Title: GTP-binding protein SAR1b-like protein (SAR1B) in Equus caballus

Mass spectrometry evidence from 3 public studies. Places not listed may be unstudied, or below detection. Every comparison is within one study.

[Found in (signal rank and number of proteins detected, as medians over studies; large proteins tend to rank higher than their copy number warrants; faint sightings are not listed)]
left ventricle  no. 800 of 3600 (2 studies, 500 to 1100)
right atrium  no. 1000 of 3900 (2 studies, 560 to 1400)
right ventricle  no. 1200 of 4600 (1 study)
left atrium  no. 1100 of 3800 (2 studies, 510 to 1700)
deep digital flexor tendon  no. 1300 of 3900 (1 study)
common digital extensor tendon  no. 1400 of 3800 (1 study)
superficial digital flexor tendon  no. 1500 of 4600 (1 study)